Total proteome of untreated senescent human BJ fibroblasts [1-497 of 2487]

BJ cells are normal human foreskin fibroblasts, here driven into senescence, a state of permanent growth arrest in which cells accumulate with age. These untreated senescent cells were the controls in a study of vanadyl sulfate, a dietary mineral supplement reported to selectively kill senescent cells by disturbing their redox balance and protein folding. The sample is the total protein extract, as opposed to the insoluble aggregate fraction collected in the same experiment.

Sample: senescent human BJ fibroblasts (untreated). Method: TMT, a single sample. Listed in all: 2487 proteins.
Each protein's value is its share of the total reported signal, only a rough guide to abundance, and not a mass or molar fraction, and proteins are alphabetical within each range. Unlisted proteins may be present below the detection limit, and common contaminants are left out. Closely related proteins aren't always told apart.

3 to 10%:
- ACTB – Actin, cytoplasmic 1

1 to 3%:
- EEF1A1 – Elongation factor 1-alpha 1
- FLNA – Filamin-A
- GAPDH – Glyceraldehyde-3-phosphate dehydrogenase
- LDHA – L-lactate dehydrogenase A chain
- LGALS1 – Galectin-1
- MYH9 – Myosin-9
- P4HB – Protein disulfide-isomerase
- PKM – Pyruvate kinase PKM
- PRDX6 – Peroxiredoxin-6
- TUBA1A – Tubulin alpha-1A chain
- TUBA1C – Tubulin alpha-1C chain
- TUBA4A – Tubulin alpha-4A chain
- VIM – Vimentin

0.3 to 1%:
- ACTN1 – Alpha-actinin-1
- ACTN4 – Alpha-actinin-4
- ATP5F1A – ATP synthase F(1) complex subunit alpha, mitochondrial
- ATP5F1B – ATP synthase F(1) complex subunit beta, mitochondrial
- CALU – Calumenin
- CFL1 – Cofilin-1
- CFL2 – Cofilin-2
- CKAP4 – Cytoskeleton-associated protein 4
- CLTC – Clathrin heavy chain 1
- DYNC1H1 – Cytoplasmic dynein 1 heavy chain 1
- EEF2 – Elongation factor 2
- ENO1 – Alpha-enolase
- FLNB – Filamin-B
- HSP90AA1 – Heat shock protein HSP 90-alpha
- HSP90AB1 – Heat shock protein HSP 90-beta
- HSP90B1 – Endoplasmin
- HSPA5 – Endoplasmic reticulum chaperone BiP
- HSPA8 – Heat shock cognate 71 kDa protein
- HSPD1 – 60 kDa heat shock protein, mitochondrial
- IQGAP1 – Ras GTPase-activating-like protein IQGAP1
- MYL6 – Myosin light polypeptide 6
- NME2 – Nucleoside diphosphate kinase B
- PDIA3 – Protein disulfide-isomerase A3
- PFN1 – Profilin-1
- PGK1 – Phosphoglycerate kinase 1
- PLEC – Plectin
- PPIB – Peptidyl-prolyl cis-trans isomerase B
- SERPINH1 – Serpin H1
- TAGLN – Transgelin
- TAGLN2 – Transgelin-2
- TLN1 – Talin-1
- TPI1 – Triosephosphate isomerase
- TUBB – Tubulin beta chain
- TUBB2A – Tubulin beta-2A chain
- TUBB3 – Tubulin beta-3 chain
- TUBB4B – Tubulin beta-4B chain
- VCL – Vinculin
- VCP – Transitional endoplasmic reticulum ATPase
- YWHAB – 14-3-3 protein beta/alpha
- YWHAE – 14-3-3 protein epsilon
- YWHAG – 14-3-3 protein gamma
- YWHAH – 14-3-3 protein eta
- YWHAQ – 14-3-3 protein theta
- YWHAZ – 14-3-3 protein zeta/delta

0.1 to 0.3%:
- ACLY – ATP-citrate synthase
- AHNAK – Neuroblast differentiation-associated protein AHNAK
- ALDH1A1 – Aldehyde dehydrogenase 1A1
- ALDOA – Fructose-bisphosphate aldolase A
- ANPEP – Aminopeptidase N
- ANXA2 – Annexin A2
- ANXA5 – Annexin A5
- AP1B1 – AP-1 complex subunit beta-1
- AP2B1 – AP-2 complex subunit beta
- ARF1 – ADP-ribosylation factor 1
- ARF3 – ADP-ribosylation factor 3
- ARF4 – ADP-ribosylation factor 4
- ARF5 – ADP-ribosylation factor 5
- ATL3 – Atlastin-3
- ATP2B4 – Plasma membrane calcium-transporting ATPase 4
- CALR – Calreticulin
- CAND1 – Cullin-associated NEDD8-dissociated protein 1
- CAP1 – Adenylyl cyclase-associated protein 1
- CAVIN1 – Caveolae-associated protein 1
- CCT5 – T-complex protein 1 subunit epsilon
- CLIC1 – Chloride intracellular channel protein 1
- CLIC4 – Chloride intracellular channel protein 4
- CNN2 – Calponin-2
- COL6A3 – Collagen alpha-3(VI) chain
- COMT – Catechol O-methyltransferase
- COPA – Coatomer subunit alpha
- COPB1 – Coatomer subunit beta
- COPG1 – Coatomer subunit gamma-1
- CTSD – Cathepsin D
- CUL4B – Cullin-4B
- CYCS – Cytochrome c
- DSTN – Destrin
- EEF1B2 – Elongation factor 1-beta
- EEF1D – Elongation factor 1-delta
- EEF1G – Elongation factor 1-gamma
- EHD2 – EH domain-containing protein 2
- EIF4A1 – Eukaryotic initiation factor 4A-I
- EIF4A2 – Eukaryotic initiation factor 4A-II
- ENO2 – Gamma-enolase
- EPRS1 – Bifunctional glutamate/proline--tRNA ligase
- ERP44 – Endoplasmic reticulum resident protein 44
- ESYT1 – Extended synaptotagmin-1
- EZR – Ezrin
- FASN – Fatty acid synthase
- FKBP10 – Peptidyl-prolyl cis-trans isomerase FKBP10
- FKBP9 – Peptidyl-prolyl cis-trans isomerase FKBP9
- G6PD – Glucose-6-phosphate 1-dehydrogenase
- GANAB – Neutral alpha-glucosidase AB
- GCN1 – Stalled ribosome sensor GCN1
- GDI2 – Rab GDP dissociation inhibitor beta
- GPI – Glucose-6-phosphate isomerase
- GSN – Gelsolin
- HADHA – Trifunctional enzyme subunit alpha, mitochondrial
- HNRNPA1 – Heterogeneous nuclear ribonucleoprotein A1
- HNRNPA2B1 – Heterogeneous nuclear ribonucleoproteins A2/B1
- HSPA1L – Heat shock 70 kDa protein 1-like
- HSPA2 – Heat shock-related 70 kDa protein 2
- HSPB1 – Heat shock protein beta-1
- IPO5 – Importin-5
- ITGB1 – Integrin beta-1
- KPNB1 – Importin subunit beta-1
- KTN1 – Kinectin
- LDHB – L-lactate dehydrogenase B chain
- MDH2 – Malate dehydrogenase, mitochondrial
- MSN – Moesin
- MVP – Major vault protein
- MYH10 – Myosin-10
- MYL12B – Myosin regulatory light chain 12B
- MYOF – Myoferlin
- NCL – Nucleolin
- NME1 – Nucleoside diphosphate kinase A
- P4HA1 – Prolyl 4-hydroxylase subunit alpha-1
- PDIA4 – Protein disulfide-isomerase A4
- PDIA6 – Protein disulfide-isomerase A6
- PGAM1 – Phosphoglycerate mutase 1
- PLOD2 – Procollagen-lysine,2-oxoglutarate 5-dioxygenase 2
- PPP1CA – Serine/threonine-protein phosphatase PP1-alpha catalytic subunit
- PPP1CB – Serine/threonine-protein phosphatase PP1-beta catalytic subunit
- PPP1CC – Serine/threonine-protein phosphatase PP1-gamma catalytic subunit
- PPP2R1A – Serine/threonine-protein phosphatase 2A 65 kDa regulatory subunit A alpha isoform
- PPP2R1B – Serine/threonine-protein phosphatase 2A 65 kDa regulatory subunit A beta isoform
- PRDX1 – Peroxiredoxin-1
- PSAP – Prosaposin
- RAB1A – Ras-related protein Rab-1A
- RAB1B – Ras-related protein Rab-1B
- RDX – Radixin
- RPLP2 – Large ribosomal subunit protein P2
- RPN1 – Dolichyl-diphosphooligosaccharide--protein glycosyltransferase subunit 1
- RPN2 – Dolichyl-diphosphooligosaccharide--protein glycosyltransferase subunit 2
- RPS27A – Ubiquitin-ribosomal protein eS31 fusion protein
- RPS5 – Small ribosomal subunit protein uS7
- RPS7 – Small ribosomal subunit protein eS7
- RRBP1 – Ribosome-binding protein 1
- RTN4 – Reticulon-4
- S100A11 – Protein S100-A11
- S100A4 – Protein S100-A4
- SAR1A – Small COPII coat GTPase SAR1A
- SLC25A5 – ADP/ATP translocase 2
- SLC25A6 – ADP/ATP translocase 3
- SSB – Lupus La protein
- THY1 – Thy-1 membrane glycoprotein
- TKT – Transketolase
- TMED10 – Transmembrane emp24 domain-containing protein 10
- TUBAL3 – Tubulin alpha chain-like 3
- TUBB6 – Tubulin beta-6 chain
- UBA1 – Ubiquitin-like modifier-activating enzyme 1
- XRCC6 – X-ray repair cross-complementing protein 6

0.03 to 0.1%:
- AARS1 – Alanine--tRNA ligase, cytoplasmic
- ACADVL – Very long-chain specific acyl-CoA dehydrogenase, mitochondrial
- ACO2 – Aconitate hydratase, mitochondrial
- ACOX1 – Peroxisomal acyl-coenzyme A oxidase 1
- ACTR2 – Actin-related protein 2
- ACTR3 – Actin-related protein 3
- AKR1B1 – Aldo-keto reductase family 1 member B1
- ALCAM – CD166 antigen
- ALDH18A1 – Delta-1-pyrroline-5-carboxylate synthase
- ALDH7A1 – Alpha-aminoadipic semialdehyde dehydrogenase
- ALDOC – Fructose-bisphosphate aldolase C
- ANXA1 – Annexin A1
- AP2A1 – AP-2 complex subunit alpha-1
- AP2A2 – AP-2 complex subunit alpha-2
- AP2M1 – AP-2 complex subunit mu
- ARCN1 – Coatomer subunit delta
- ARPC2 – Actin-related protein 2/3 complex subunit 2
- ASS1 – Argininosuccinate synthase
- ATIC – Bifunctional purine biosynthesis protein ATIC
- ATP1A1 – Sodium/potassium-transporting ATPase subunit alpha-1
- ATP2A2 – Sarcoplasmic/endoplasmic reticulum calcium ATPase 2
- ATP5F1C – ATP synthase F(1) complex subunit gamma, mitochondrial
- ATP5PD – ATP synthase peripheral stalk subunit d, mitochondrial
- CALD1 – Caldesmon
- CALM1 – Calmodulin-1
- CAMK2D – Calcium/calmodulin-dependent protein kinase type II subunit delta
- CAMK2G – Calcium/calmodulin-dependent protein kinase type II subunit gamma
- CANX – Calnexin
- CAPN2 – Calpain-2 catalytic subunit
- CAPNS1 – Calpain small subunit 1
- CAPZA1 – F-actin-capping protein subunit alpha-1
- CAPZB – F-actin-capping protein subunit beta
- CARS1 – Cysteine--tRNA ligase, cytoplasmic
- CAT – Catalase
- CBR1 – Carbonyl reductase [NADPH] 1
- CCT2 – T-complex protein 1 subunit beta
- CCT3 – T-complex protein 1 subunit gamma
- CCT4 – T-complex protein 1 subunit delta
- CCT7 – T-complex protein 1 subunit eta
- CCT8 – T-complex protein 1 subunit theta
- CD44 – CD44 antigen
- CDC42 – Cell division control protein 42 homolog
- CMPK1 – UMP-CMP kinase
- CNDP2 – Cytosolic non-specific dipeptidase
- CNN3 – Calponin-3
- COL6A1 – Collagen alpha-1(VI) chain
- COPE – Coatomer subunit epsilon
- COPG2 – Coatomer subunit gamma-2
- CORO1C – Coronin-1C
- COTL1 – Coactosin-like protein
- CRTAP – Cartilage-associated protein
- CS – Citrate synthase, mitochondrial
- CSRP1 – Cysteine and glycine-rich protein 1
- CTNNA1 – Catenin alpha-1
- CTNND1 – Catenin delta-1
- CTSB – Cathepsin B
- CUL4A – Cullin-4A
- CYB5R3 – NADH-cytochrome b5 reductase 3
- DDOST – Dolichyl-diphosphooligosaccharide--protein glycosyltransferase 48 kDa subunit
- DDX39B – Spliceosome RNA helicase DDX39B
- DNAJA2 – DnaJ homolog subfamily A member 2
- DPYSL2 – Dihydropyrimidinase-related protein 2
- ECHS1 – Enoyl-CoA hydratase, mitochondrial
- EEA1 – Early endosome antigen 1
- EHD1 – EH domain-containing protein 1
- EHD3 – EH domain-containing protein 3
- EIF2AK2 – Interferon-induced, double-stranded RNA-activated protein kinase
- EIF3A – Eukaryotic translation initiation factor 3 subunit A
- EIF4A3 – Eukaryotic initiation factor 4A-III
- EIF5A – Eukaryotic translation initiation factor 5A-1
- ERGIC1 – Endoplasmic reticulum-Golgi intermediate compartment protein 1
- ESD – S-formylglutathione hydrolase
- ETFA – Electron transfer flavoprotein subunit alpha, mitochondrial
- ETFB – Electron transfer flavoprotein subunit beta
- FAM114A1 – Protein NOXP20
- FARSB – Phenylalanine--tRNA ligase beta subunit
- FERMT2 – Fermitin family homolog 2
- FHL1 – Four and a half LIM domains protein 1
- FSCN1 – Fascin
- GARS1 – Glycine--tRNA ligase
- GBE1 – 1,4-alpha-glucan-branching enzyme
- GDI1 – Rab GDP dissociation inhibitor alpha
- GFPT1 – Glutamine--fructose-6-phosphate aminotransferase [isomerizing] 1
- GLRX – Glutaredoxin-1
- GLS – Glutaminase kidney isoform, mitochondrial
- GNAI1 – Guanine nucleotide-binding protein G(i) subunit alpha-1
- GNAI2 – Guanine nucleotide-binding protein G(i) subunit alpha-2
- GNAI3 – Guanine nucleotide-binding protein G(i) subunit alpha-3
- GOT2 – Aspartate aminotransferase, mitochondrial
- GSPT1 – Eukaryotic peptide chain release factor GTP-binding subunit ERF3A
- GSTK1 – Glutathione S-transferase kappa 1
- GSTO1 – Glutathione S-transferase omega-1
- GSTP1 – Glutathione S-transferase P
- HACD3 – Very-long-chain (3R)-3-hydroxyacyl-CoA dehydratase 3
- HADHB – Trifunctional enzyme subunit beta, mitochondrial
- HARS1 – Histidine--tRNA ligase, cytoplasmic
- HDLBP – Vigilin
- HERC4 – Probable E3 ubiquitin-protein ligase HERC4
- HEXB – Beta-hexosaminidase subunit beta
- HK1 – Hexokinase-1
- HNRNPA0 – Heterogeneous nuclear ribonucleoprotein A0
- HNRNPA3 – Heterogeneous nuclear ribonucleoprotein A3
- HNRNPC – Heterogeneous nuclear ribonucleoproteins C1/C2
- HNRNPF – Heterogeneous nuclear ribonucleoprotein F
- HNRNPK – Heterogeneous nuclear ribonucleoprotein K
- HNRNPM – Heterogeneous nuclear ribonucleoprotein M
- HNRNPU – Heterogeneous nuclear ribonucleoprotein U
- HSD17B12 – Very-long-chain 3-oxoacyl-CoA reductase
- HSPA1A – Heat shock 70 kDa protein 1A
- HSPA4 – Heat shock 70 kDa protein 4
- HSPA9 – Stress-70 protein, mitochondrial
- HSPH1 – Heat shock protein 105 kDa
- HYOU1 – Hypoxia up-regulated protein 1
- IDH2 – Isocitrate dehydrogenase [NADP], mitochondrial
- IKBIP – Inhibitor of nuclear factor kappa-B kinase-interacting protein
- ILF2 – Interleukin enhancer-binding factor 2
- IPO7 – Importin-7
- KIF5B – Kinesin-1 heavy chain
- KRT7 – Keratin, type II cytoskeletal 7
- LETM1 – Mitochondrial proton/calcium exchanger protein
- LIMS1 – LIM and senescent cell antigen-like-containing domain protein 1
- LMAN2 – Vesicular integral-membrane protein VIP36
- LMNA – Prelamin-A/C
- LRPPRC – Leucine-rich PPR motif-containing protein, mitochondrial
- LRRC59 – Leucine-rich repeat-containing protein 59
- MACF1 – Microtubule-actin cross-linking factor 1, isoforms 1/2/3/4/5
- MAP1B – Microtubule-associated protein 1B
- MAP4 – Microtubule-associated protein 4
- MATR3 – Matrin-3
- MCTS1 – Malignant T-cell-amplified sequence 1
- MDH1 – Malate dehydrogenase, cytoplasmic
- MRC2 – C-type mannose receptor 2
- MT2A – Metallothionein-2
- MYLK – Myosin light chain kinase, smooth muscle
- MYO1B – Unconventional myosin-Ib
- MYO1C – Unconventional myosin-Ic
- NAMPT – Nicotinamide phosphoribosyltransferase
- NIBAN2 – Protein Niban 2
- NOMO2 – BOS complex subunit NOMO2
- NPEPPS – Puromycin-sensitive aminopeptidase
- NQO1 – NAD(P)H dehydrogenase [quinone] 1
- OLA1 – Obg-like ATPase 1
- OTUB1 – Ubiquitin thioesterase OTUB1
- P4HA2 – Prolyl 4-hydroxylase subunit alpha-2
- PA2G4 – Proliferation-associated protein 2G4
- PABPC1 – Polyadenylate-binding protein 1
- PAK2 – Serine/threonine-protein kinase PAK 2
- PAPSS2 – Bifunctional 3'-phosphoadenosine 5'-phosphosulfate synthase 2
- PARK7 – Parkinson disease protein 7
- PCBP1 – Poly(rC)-binding protein 1
- PCBP2 – Poly(rC)-binding protein 2
- PCYOX1 – Prenylcysteine oxidase 1
- PDCD6IP – Programmed cell death 6-interacting protein
- PDLIM5 – PDZ and LIM domain protein 5
- PEA15 – Astrocytic phosphoprotein PEA-15
- PFKL – ATP-dependent 6-phosphofructokinase, liver type
- PFKP – ATP-dependent 6-phosphofructokinase, platelet type
- PGD – 6-phosphogluconate dehydrogenase, decarboxylating
- PGM1 – Phosphoglucomutase-1
- PHB1 – Prohibitin 1
- PICALM – Phosphatidylinositol-binding clathrin assembly protein
- PLIN3 – Perilipin-3
- PLOD1 – Procollagen-lysine,2-oxoglutarate 5-dioxygenase 1
- PLS3 – Plastin-3
- POTEF – POTE ankyrin domain family member F
- PPA1 – Inorganic pyrophosphatase
- PPIA – Peptidyl-prolyl cis-trans isomerase A
- PRAF2 – PRA1 family protein 2
- PRDX2 – Peroxiredoxin-2
- PRDX3 – Thioredoxin-dependent peroxide reductase, mitochondrial
- PRDX4 – Peroxiredoxin-4
- PRDX5 – Peroxiredoxin-5, mitochondrial
- PRKACA – cAMP-dependent protein kinase catalytic subunit alpha
- PRKACB – cAMP-dependent protein kinase catalytic subunit beta
- PRKCSH – Glucosidase 2 subunit beta
- PRKDC – DNA-dependent protein kinase catalytic subunit
- PRMT1 – Protein arginine N-methyltransferase 1
- PRRC1 – Protein PRRC1
- PSMA1 – Proteasome subunit alpha type-1
- PSMC3 – 26S proteasome regulatory subunit 6A
- PSMC5 – 26S proteasome regulatory subunit 8
- PSMD1 – 26S proteasome non-ATPase regulatory subunit 1
- PSMD11 – 26S proteasome non-ATPase regulatory subunit 11
- PSMD13 – 26S proteasome non-ATPase regulatory subunit 13
- PSMD2 – 26S proteasome non-ATPase regulatory subunit 2
- PSME1 – Proteasome activator complex subunit 1
- PTBP1 – Polypyrimidine tract-binding protein 1
- PXN – Paxillin
- PYGB – Glycogen phosphorylase, brain form
- PYGL – Glycogen phosphorylase, liver form
- QARS1 – Glutamine--tRNA ligase
- RAB10 – Ras-related protein Rab-10
- RAB13 – Ras-related protein Rab-13
- RAB35 – Ras-related protein Rab-35
- RAB3B – Ras-related protein Rab-3B
- RAB7A – Ras-related protein Rab-7a
- RAB8A – Ras-related protein Rab-8A
- RACK1 – Small ribosomal subunit protein RACK1
- RAD23B – UV excision repair protein RAD23 homolog B
- RAN – GTP-binding nuclear protein Ran
- RAP1B – Ras-related protein Rap-1b
- RARS1 – Arginine--tRNA ligase, cytoplasmic
- RCN1 – Reticulocalbin-1
- RHOA – Transforming protein RhoA
- RHOC – Rho-related GTP-binding protein RhoC
- RNH1 – Ribonuclease inhibitor
- RPL10A – Large ribosomal subunit protein uL1
- RPL31 – Large ribosomal subunit protein eL31
- RPL32 – Large ribosomal subunit protein eL32
- RPL4 – Large ribosomal subunit protein uL4
- RPL7A – Large ribosomal subunit protein eL8
- RPL9 – Large ribosomal subunit protein uL6
- RPLP0 – Large ribosomal subunit protein uL10
- RPS12 – Small ribosomal subunit protein eS12
- RPS13 – Small ribosomal subunit protein uS15
- RPS14 – Small ribosomal subunit protein uS11
- RPS15 – Small ribosomal subunit protein uS19
- RPS17 – Small ribosomal subunit protein eS17
- RPS2 – Small ribosomal subunit protein uS5
- RPS25 – Small ribosomal subunit protein eS25
- RPS3 – Small ribosomal subunit protein uS3
- RPS4X – Small ribosomal subunit protein eS4, X isoform
- RPSA – Small ribosomal subunit protein uS2
- RSU1 – Ras suppressor protein 1
- RTRAF – RNA transcription, translation and transport factor protein
- RUVBL1 – RuvB-like 1
- SAR1B – Small COPII coat GTPase SAR1B
- SCP2 – Sterol carrier protein 2
- SEC23A – Protein transport protein Sec23A
- SEC31A – Protein transport protein Sec31A
- SEPTIN11 – Septin-11
- SEPTIN2 – Septin-2
- SEPTIN6 – Septin-6
- SEPTIN7 – Septin-7
- SEPTIN8 – Septin-8
- SEPTIN9 – Septin-9
- SLC25A3 – Solute carrier family 25 member 3
- SLC25A4 – ADP/ATP translocase 1
- SND1 – Staphylococcal nuclease domain-containing protein 1
- SPARC – SPARC
- SPTAN1 – Spectrin alpha chain, non-erythrocytic 1
- SPTBN1 – Spectrin beta chain, non-erythrocytic 1
- SRP54 – Signal recognition particle subunit SRP54
- SSR1 – Translocon-associated protein subunit alpha
- STAT1 – Signal transducer and activator of transcription 1-alpha/beta
- STIP1 – Stress-induced-phosphoprotein 1
- STOM – Stomatin
- SYNCRIP – Heterogeneous nuclear ribonucleoprotein Q
- TALDO1 – Transaldolase
- TCP1 – T-complex protein 1 subunit alpha
- TLN2 – Talin-2
- TMED2 – Transmembrane emp24 domain-containing protein 2
- TPT1 – Translationally-controlled tumor protein
- TRIM25 – E3 ubiquitin/ISG15 ligase TRIM25
- TUFM – Elongation factor Tu, mitochondrial
- TWF2 – Twinfilin-2
- TXN – Thioredoxin
- TXNDC5 – Thioredoxin domain-containing protein 5
- TXNRD1 – Thioredoxin reductase 1, cytoplasmic
- UBA6 – Ubiquitin-like modifier-activating enzyme 6
- UBR4 – E3 ubiquitin-protein ligase UBR4
- UCHL1 – Ubiquitin carboxyl-terminal hydrolase isozyme L1
- UGDH – UDP-glucose 6-dehydrogenase
- UGGT1 – UDP-glucose:glycoprotein glucosyltransferase 1
- UGP2 – UTP--glucose-1-phosphate uridylyltransferase
- VARS1 – Valine--tRNA ligase
- VDAC1 – Non-selective voltage-gated ion channel VDAC1
- VPS35 – Vacuolar protein sorting-associated protein 35
- WDR1 – WD repeat-containing protein 1
- XPO1 – Exportin-1
- XRCC5 – X-ray repair cross-complementing protein 5
- ZMPSTE24 – CAAX prenyl protease 1 homolog

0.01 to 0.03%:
- ADH5 – Alcohol dehydrogenase class-3
- ANXA6 – Annexin A6
- APEX1 – DNA repair nuclease/redox regulator APEX1
- ARPC1B – Actin-related protein 2/3 complex subunit 1B
- ARPC4 – Actin-related protein 2/3 complex subunit 4
- ATP5PO – ATP synthase peripheral stalk subunit OSCP, mitochondrial
- CCT6A – T-complex protein 1 subunit zeta
- CTPS1 – CTP synthase 1
- DNM1L – Dynamin-1-like protein
- DNM2 – Dynamin-2
- DST – Dystonin
- EIF2S3 – Eukaryotic translation initiation factor 2 subunit 3
- EIF3CL – Eukaryotic translation initiation factor 3 subunit C-like protein
- EIF3E – Eukaryotic translation initiation factor 3 subunit E
- ERP29 – Endoplasmic reticulum resident protein 29
- FH – Fumarate hydratase, mitochondrial
- FKBP4 – Peptidyl-prolyl cis-trans isomerase FKBP4
- GLO1 – Lactoylglutathione lyase
- GNA11 – Guanine nucleotide-binding protein subunit alpha-11
- GNG12 – Guanine nucleotide-binding protein G(I)/G(S)/G(O) subunit gamma-12
- GOT1 – Aspartate aminotransferase, cytoplasmic
- HNRNPH1 – Heterogeneous nuclear ribonucleoprotein H
- HNRNPL – Heterogeneous nuclear ribonucleoprotein L
- HSD17B4 – Peroxisomal multifunctional enzyme type 2
- IARS1 – Isoleucine--tRNA ligase, cytoplasmic
- ISG15 – Ubiquitin-like protein ISG15
- ITGA2 – Integrin alpha-2
- KRT19 – Keratin, type I cytoskeletal 19
- LMO7 – LIM domain only protein 7
- LPP – Lipoma-preferred partner
- LRP1 – Prolow-density lipoprotein receptor-related protein 1
- LTA4H – Leukotriene A-4 hydrolase
- MANF – Mesencephalic astrocyte-derived neurotrophic factor
- MAP1A – Microtubule-associated protein 1A
- MAP2K1 – Dual specificity mitogen-activated protein kinase kinase 1
- NACA – Nascent polypeptide-associated complex subunit alpha, muscle-specific form
- NES – Nestin
- NPM1 – Nucleophosmin
- NSF – Vesicle-fusing ATPase
- NUCB1 – Nucleobindin-1
- PGK2 – Phosphoglycerate kinase 2
- PHB2 – Prohibitin-2
- PPIC – Peptidyl-prolyl cis-trans isomerase C
- PSMA2 – Proteasome subunit alpha type-2
- RAB11A – Ras-related protein Rab-11A
- RAB5C – Ras-related protein Rab-5C
- RANGAP1 – Ran GTPase-activating protein 1
- RPL15 – Large ribosomal subunit protein eL15
- RPL7 – Large ribosomal subunit protein uL30
- RPS24 – Small ribosomal subunit protein eS24
- SSBP1 – Single-stranded DNA-binding protein, mitochondrial
- SSR4 – Translocon-associated protein subunit delta
- STAT3 – Signal transducer and activator of transcription 3
- TGM2 – Protein-glutamine gamma-glutamyltransferase 2
- TM9SF3 – Transmembrane 9 superfamily member 3
- TPM4 – Tropomyosin alpha-4 chain
- TWF1 – Twinfilin-1
- UTRN – Utrophin
- VPS29 – Vacuolar protein sorting-associated protein 29
- YARS1 – Tyrosine--tRNA ligase, cytoplasmic

Cytoskeletal and glycolytic proteins dominate the top, as expected for cultured fibroblasts, alongside the collagen chaperone serpin H1 and endoplasmic reticulum folding factors such as protein disulfide-isomerase, PDIA3, BiP, endoplasmin and cyclophilin B. Peroxiredoxin-6 ranks unusually high among the antioxidant enzymes. Values are each protein's share of the total signal in the sample, not absolute amounts.